Proteins of a triple-species Proteus mirabilis, Escherichia coli and Enterococcus faecalis biofilm grown in diluted human urine (rows 1–237 of 5710)

Proteus mirabilis HI4320, Escherichia coli CFT073 and Enterococcus faecalis OG1RF are the species most often found together on long-term urinary catheters, and together they build a biofilm with more biomass and more protein than any one of them alone. All three were seeded in equal numbers and grown for 24 hours as a biofilm in pooled human urine diluted with saline, in 24-well plates. The biofilm was scraped and pooled, and peptides were matched against a combined database for the three species, using only peptides unique to one protein.

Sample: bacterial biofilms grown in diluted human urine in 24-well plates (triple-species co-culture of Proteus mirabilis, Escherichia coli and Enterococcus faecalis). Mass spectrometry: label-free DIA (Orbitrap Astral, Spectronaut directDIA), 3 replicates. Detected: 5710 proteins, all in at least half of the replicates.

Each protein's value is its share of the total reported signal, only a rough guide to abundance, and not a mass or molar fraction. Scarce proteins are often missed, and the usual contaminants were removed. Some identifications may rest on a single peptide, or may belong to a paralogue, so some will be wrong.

rank	gene or accession	protein	matched species	share (%)
1	WP_004247686.1	porin OmpA		2.3
2	WP_004248171.1	Lpp/OprI family alanine-zipper lipoprotein		1.3
3	WP_001293148.1	pseudouridine-5'-phosphate glycosidase		0.68
4	WP_001528868.1	porin OmpA		0.5
5	WP_004247207.1	peroxiredoxin C		0.48
6	WP_004247675.1	porin		0.46
7	groEL	Chaperonin GroEL	Proteus mirabilis	0.44
8	WP_004246922.1	HU family DNA-binding protein		0.44
9	WP_004243268.1	glyceraldehyde-3-phosphate dehydrogenase		0.39
10	WP_012367683.1			0.37
11	WP_012368567.1			0.36
12	WP_004246387.1	argininosuccinate synthase		0.34
13	WP_004248713.1	OmpH family outer membrane protein		0.33
14	acpP	Acyl carrier protein	Proteus mirabilis	0.32
15	WP_000153502.1	glyceraldehyde-3-phosphate dehydrogenase		0.31
16	WP_002356278.1	acyl carrier protein		0.29
17	dnaK	Chaperone protein DnaK	Proteus mirabilis	0.28
18	WP_004244145.1	acetoin reductase		0.27
19	WP_000648420.1	murein lipoprotein Lpp		0.25
20	WP_000920840.1	L-fucose mutarotase		0.24
21	pgk	Phosphoglycerate kinase	Proteus mirabilis	0.23
22	WP_004245720.1	aspartate ammonia-lyase		0.23
23	rplA	Large ribosomal subunit protein uL1	Proteus mirabilis	0.23
24	WP_000729117.1	chaperonin GroEL		0.22
25	sucC	Succinate--CoA ligase [ADP-forming] subunit beta	Proteus mirabilis	0.22
26	WP_004247317.1	hypothetical protein		0.22
27	fusA	Elongation factor G	Proteus mirabilis	0.22
28	WP_004248916.1	ribosome hibernation promoting factor		0.22
29	WP_004244410.1	citrate synthase		0.22
30	WP_004244491.1	cystathionine beta-lyase		0.22
31	groES	Co-chaperonin GroES	Proteus mirabilis	0.21
32	WP_004243800.1	PTS glucose transporter subunit IIA		0.21
33	rplJ	Large ribosomal subunit protein uL10	Proteus mirabilis	0.21
34	ldh1	L-lactate dehydrogenase 1	Enterococcus faecalis	0.21
35	atpA	ATP synthase subunit alpha	Proteus mirabilis	0.2
36	WP_002357065.1	universal stress protein		0.2
37	WP_004246200.1	RidA family protein		0.2
38	WP_001295748.1	molecular chaperone OsmY		0.2
39	WP_004242845.1	alkyl hydroperoxide reductase subunit C		0.19
40	WP_004243069.1	BON domain-containing protein		0.19
41	WP_001280776.1	thioredoxin TrxA		0.19
42	rplK	Large ribosomal subunit protein uL11	Proteus mirabilis	0.19
43	rplV	Large ribosomal subunit protein uL22	Enterococcus faecalis	0.18
44	tig	Trigger factor	Proteus mirabilis	0.18
45	WP_004246355.1	thioredoxin TrxA		0.18
46	WP_004245246.1	YqjD family protein		0.18
47	WP_004243092.1	thiol peroxidase		0.17
48	WP_002357529.1	formate C-acetyltransferase		0.17
49	WP_004244496.1	DNA starvation/stationary phase protection protein Dps		0.17
50	rplF	Large ribosomal subunit protein uL6	Proteus mirabilis	0.16
51	WP_004249098.1	dipeptide ABC transporter periplasmic-binding protein DppA		0.16
52	rplO	Large ribosomal subunit protein uL15	Proteus mirabilis	0.16
53	WP_001044513.1	nucleoid-associated protein HU-alpha		0.16
54	WP_001298659.1	starvation-sensing protein RspA		0.16
55	WP_000124700.1	elongation factor G		0.15
56	WP_004244077.1	dihydrolipoyl dehydrogenase		0.15
57	eno	Enolase	Proteus mirabilis	0.14
58	WP_002356200.1	50S ribosomal protein L4		0.14
59	WP_004243743.1	beta-ketoacyl-ACP synthase I		0.14
60	rplR	Large ribosomal subunit protein uL18	Enterococcus faecalis	0.14
61	tsf	Elongation factor Ts	Proteus mirabilis	0.14
62	WP_004244080.1	pyruvate dehydrogenase (acetyl-transferring), homodimeric type		0.14
63	WP_004244955.1	transketolase		0.14
64	WP_001295272.1	malate dehydrogenase		0.14
65	tal	Transaldolase	Proteus mirabilis	0.14
66	ridA	2-iminobutanoate/2-iminopropanoate deaminase	Escherichia coli	0.14
67	WP_012367734.1	amino acid aminotransferase		0.14
68	rpsI	Small ribosomal subunit protein uS9	Proteus mirabilis	0.14
69	WP_004250016.1	dihydrodipicolinate synthase family protein		0.13
70	WP_000271401.1	50S ribosomal protein L21		0.13
71	WP_012367667.1			0.13
72	WP_004244422.1	cytochrome ubiquinol oxidase subunit I		0.13
73	WP_001238917.1	50S ribosomal protein L15		0.13
74	rpoB	DNA-directed RNA polymerase subunit beta	Proteus mirabilis	0.13
75	gpmA	2,3-bisphosphoglycerate-dependent phosphoglycerate mutase	Proteus mirabilis	0.13
76	WP_004243249.1	histone-like nucleoid-structuring protein H-NS		0.12
77	WP_004246260.1	inorganic diphosphatase		0.12
78	WP_004245282.1	stringent starvation protein SspA		0.12
79	WP_004248927.1	amidohydrolase		0.12
80	rpsD	Small ribosomal subunit protein uS4	Proteus mirabilis	0.12
81	WP_004247424.1	glycine betaine/L-proline ABC transporter substrate-binding protein ProX		0.12
82	dps	DNA protection during starvation protein	Escherichia coli	0.12
83	WP_012367547.1			0.12
84	WP_004244416.1	succinate dehydrogenase flavoprotein subunit		0.12
85	rplN	Large ribosomal subunit protein uL14	Proteus mirabilis	0.12
86	WP_012367757.1			0.12
87	WP_004246889.1	FKBP-type peptidyl-prolyl cis-trans isomerase		0.12
88	secB	Protein-export protein SecB	Proteus mirabilis	0.11
89	WP_000730252.1	gluconate operon transcriptional repressor GntR		0.11
90	WP_004247120.1	NADP-dependent isocitrate dehydrogenase		0.11
91	WP_004244067.1	bifunctional aconitate hydratase 2/2-methylisocitrate dehydratase		0.11
92	WP_000091955.1	50S ribosomal protein L28		0.11
93	WP_000111269.1	phosphoglycerate kinase		0.11
94	WP_004246354.1	transcription termination factor Rho		0.11
95	WP_002413376.1			0.11
96	WP_004249689.1	30S ribosomal protein S13		0.11
97	WP_004244519.1	NADP-dependent phosphogluconate dehydrogenase		0.11
98	WP_004248606.1	YceI family protein		0.11
99	WP_012367747.1			0.11
100	WP_004244174.1	aldehyde dehydrogenase family protein		0.11
101	rplB	Large ribosomal subunit protein uL2	Proteus mirabilis	0.11
102	WP_000836083.1	Zn-dependent oxidoreductase		0.11
103	WP_012368045.1	protein YebF		0.1
104	WP_000091945.1	50S ribosomal protein L6		0.1
105	WP_004245053.1	peptidase T		0.1
106	WP_004247229.1	nucleoid-associated protein HU-beta		0.1
107	mdh	Malate dehydrogenase	Proteus mirabilis	0.1
108	rplQ	Large ribosomal subunit protein bL17	Proteus mirabilis	0.1
109	WP_004242563.1	copper homeostasis periplasmic binding protein CopC		0.099
110	WP_012367934.1	xylose isomerase		0.098
111	WP_004244586.1	30S ribosomal protein S1		0.097
112	WP_004244272.1	bifunctional UDP-sugar hydrolase/5'-nucleotidase UshA		0.097
113	WP_000883409.1	divalent cation tolerance protein CutA		0.097
114	WP_004244421.1	succinate--CoA ligase subunit alpha		0.096
115	WP_004243045.1	superoxide dismutase family protein		0.096
116	rplO	Large ribosomal subunit protein uL15	Enterococcus faecalis	0.095
117	WP_000102485.1	dihydrolipoyl dehydrogenase		0.094
118	WP_004247257.1	phosphoenolpyruvate hydrolase family protein		0.094
119	katA	Catalase	Proteus mirabilis	0.094
120	WP_001176745.1	F0F1 ATP synthase subunit alpha		0.093
121	WP_004243453.1	class I fructose-bisphosphate aldolase		0.093
122	metE	5-methyltetrahydropteroyltriglutamate--homocysteine methyltransferase	Proteus mirabilis	0.093
123	WP_000529945.1	30S ribosomal protein S3		0.092
124	WP_004246941.1	DNA-directed RNA polymerase subunit alpha		0.092
125	WP_012367735.1			0.092
126	WP_004245336.1	acetyl-CoA carboxylase biotin carboxylase subunit		0.092
127	atpD	ATP synthase subunit beta	Proteus mirabilis	0.092
128	WP_004246946.1	30S ribosomal protein S5		0.091
129	rpmB	Large ribosomal subunit protein bL28	Proteus mirabilis	0.09
130	WP_004243989.1	universal stress protein		0.089
131	argB	Acetylglutamate kinase	Proteus mirabilis	0.089
132	fucI	L-fucose isomerase	Escherichia coli	0.088
133	WP_004248511.1	serine protease inhibitor ecotin		0.088
134	PMI2289	UPF0325 protein PMI2289	Proteus mirabilis	0.088
135	WP_004246273.1	peptidylprolyl isomerase		0.087
136	WP_004243172.1	phosphoenolpyruvate synthase		0.087
137	glyA	Serine hydroxymethyltransferase	Proteus mirabilis	0.086
138	WP_002360155.1	daptomycin-sensing surface protein LiaX		0.086
139	WP_004248133.1	outer membrane protein OmpW		0.085
140	WP_002368513.1	extracellular electron transfer flavoprotein PplA		0.085
141	WP_004244758.1	ATP-dependent chaperone ClpB		0.085
142	rplS	Large ribosomal subunit protein bL19	Proteus mirabilis	0.084
143	frr	Ribosome-recycling factor	Proteus mirabilis	0.084
144	ihfB	Integration host factor subunit beta	Proteus mirabilis	0.084
145	WP_012368873.1	type IV secretion system protein		0.083
146	WP_001287378.1	histone-like nucleoid-structuring protein H-NS		0.082
147	WP_012367981.1	lactoylglutathione lyase		0.082
148	adk	Adenylate kinase	Proteus mirabilis	0.082
149	rpsL	Small ribosomal subunit protein uS12	Enterococcus faecalis	0.082
150	WP_004243417.1	thioredoxin-dependent thiol peroxidase		0.082
151	WP_001026276.1	co-chaperone GroES		0.081
152	WP_000087285.1	transketolase		0.081
153	PMI1113	Probable transcriptional regulatory protein PMI1113	Proteus mirabilis	0.08
154	WP_001048602.1	ADP-forming succinate--CoA ligase subunit beta		0.08
155	WP_004246068.1	transcription antiterminator/RNA stability regulator CspE		0.079
156	WP_012367446.1	2,5-didehydrogluconate reductase DkgA		0.079
157	WP_002413577.1			0.079
158	ihfA	Integration host factor subunit alpha	Proteus mirabilis	0.079
159	ndk	Nucleoside diphosphate kinase	Proteus mirabilis	0.078
160	rplE	Large ribosomal subunit protein uL5	Proteus mirabilis	0.078
161	WP_001207201.1	50S ribosomal protein L10		0.077
162	WP_012367948.1			0.077
163	WP_000043483.1	NADP-dependent phosphogluconate dehydrogenase		0.077
164	WP_004244279.1	molecular chaperone HtpG		0.077
165	WP_004249769.1	aspartate-semialdehyde dehydrogenase		0.077
166	WP_004244418.1	2-oxoglutarate dehydrogenase E1 component		0.077
167	rplI	Large ribosomal subunit protein bL9	Proteus mirabilis	0.077
168	WP_001085926.1	50S ribosomal protein L11		0.076
169	WP_004245101.1	cytochrome o ubiquinol oxidase subunit II		0.076
170	hslU	ATP-dependent protease ATPase subunit HslU	Proteus mirabilis	0.076
171	WP_000829818.1	30S ribosomal protein S9		0.075
172	metK	S-adenosylmethionine synthase	Proteus mirabilis	0.075
173	WP_012367557.1	siderophore ABC transporter substrate-binding protein		0.075
174	accC	Biotin carboxylase	Escherichia coli	0.074
175	WP_012367936.1	MalY/PatB family protein		0.074
176	WP_000224879.1	purine-nucleoside phosphorylase		0.074
177	WP_004243798.1	phosphocarrier protein Hpr		0.074
178	WP_004245895.1	NADPH:quinone reductase		0.074
179	WP_000228473.1	leucine-responsive transcriptional regulator Lrp		0.073
180	WP_004248152.1	glutathione transferase GstA		0.073
181	WP_004248924.1	serine endoprotease DegQ		0.072
182	fabA	3-hydroxydecanoyl-[acyl-carrier-protein] dehydratase	Proteus mirabilis	0.072
183	serC	Phosphoserine aminotransferase	Proteus mirabilis	0.071
184	WP_000750398.1	YgdI/YgdR family lipoprotein		0.071
185	WP_000516135.1	molecular chaperone DnaK		0.071
186	WP_000090775.1	30S ribosomal protein S13		0.071
187	mscL	Large-conductance mechanosensitive channel	Proteus mirabilis	0.07
188	WP_012367980.1	enoyl-ACP reductase FabI		0.07
189	WP_001096200.1	50S ribosomal protein L5		0.07
190	WP_000218217.1	glyoxalase III HchA		0.069
191	WP_001216676.1	30S ribosomal protein S6		0.069
192	WP_012368895.1	ArsA-related P-loop ATPase		0.069
193	WP_000945903.1	beta-glucuronidase		0.069
194	WP_000775540.1	succinate dehydrogenase flavoprotein subunit		0.069
195	rplP	Large ribosomal subunit protein uL16	Proteus mirabilis	0.068
196	nagB	Glucosamine-6-phosphate deaminase	Escherichia coli	0.068
197	WP_004248215.1	oligopeptide ABC transporter substrate-binding protein OppA		0.068
198	WP_000817178.1	beta-ketoacyl-ACP synthase I		0.067
199	WP_000522415.1	potassium binding protein Kbp		0.067
200	WP_012368007.1			0.067
201	WP_004252266.1	aminoacyl-histidine dipeptidase		0.067
202	WP_001096684.1	50S ribosomal protein L1		0.066
203	WP_002355794.1	oligopeptide ABC transporter ATP-binding protein Opp1D		0.066
204	WP_000103754.1	acyl carrier protein		0.066
205	WP_012368717.1			0.066
206	WP_004245226.1	two-component system response regulator ArcA		0.066
207	WP_001039046.1	osmotically-inducible lipoprotein OsmE		0.065
208	WP_004246272.1	3'(2'),5'-bisphosphate nucleotidase CysQ		0.065
209	ilvC	Ketol-acid reductoisomerase (NADP(+))	Proteus mirabilis	0.065
210	rplU	Large ribosomal subunit protein bL21	Proteus mirabilis	0.065
211	WP_000239596.1	lipoprotein toxin entericidin B		0.064
212	WP_001057453.1	outer membrane lipoprotein Slp		0.064
213	WP_000069368.1			0.064
214	WP_000069437.1	aspartate ammonia-lyase		0.064
215	WP_004246958.1	30S ribosomal protein S3		0.064
216	deoD	Purine nucleoside phosphorylase DeoD-type	Proteus mirabilis	0.063
217	rpiA	Ribose-5-phosphate isomerase A	Proteus mirabilis	0.063
218	aphA	Class B acid phosphatase	Proteus mirabilis	0.063
219	WP_000815434.1	6-phosphogluconolactonase		0.062
220	WP_004244776.1	S-ribosylhomocysteine lyase		0.062
221	WP_000353897.1	NupC/NupG family nucleoside CNT transporter		0.062
222	WP_002360402.1	NADP-specific glutamate dehydrogenase		0.061
223	WP_000301864.1	50S ribosomal protein L2		0.061
224	WP_000838261.1	FKBP-type peptidyl-prolyl cis-trans isomerase		0.061
225	WP_004244664.1	asparagine--tRNA ligase		0.061
226	WP_000024951.1	ketol-acid reductoisomerase		0.06
227	WP_004242823.1	DUF1471 family protein YdgH		0.06
228	WP_004248707.1	MetQ/NlpA family lipoprotein		0.06
229	WP_000152307.1	peroxiredoxin OsmC		0.06
230	WP_000070621.1	stress response protein ElaB		0.059
231	WP_004243139.1	superoxide dismutase		0.059
232	WP_000048688.1	type I glyceraldehyde-3-phosphate dehydrogenase		0.058
233	WP_000522247.1	PTS glucose transporter subunit IIA		0.058
234	WP_004243799.1	phosphoenolpyruvate-protein phosphotransferase PtsI		0.058
235	WP_012367449.1			0.058
236	metG	Methionine--tRNA ligase	Proteus mirabilis	0.057
237	WP_000084632.1	molybdenum cofactor biosynthesis protein B		0.057

Outer membrane proteins of P. mirabilis and E. coli lead the list, joined by chaperones, glycolytic enzymes, ribosomal proteins and oxidative-stress proteins from all three species. E. coli L-fucose mutarotase, a step in taking up and using the sugar L-fucose, ranks among the most abundant proteins. E. coli pseudouridine-5'-phosphate glycosidase also ranks high; urine is a rich source of the modified nucleoside pseudouridine. Ranks in this mixed community partly reflect how much of the biofilm each species makes up.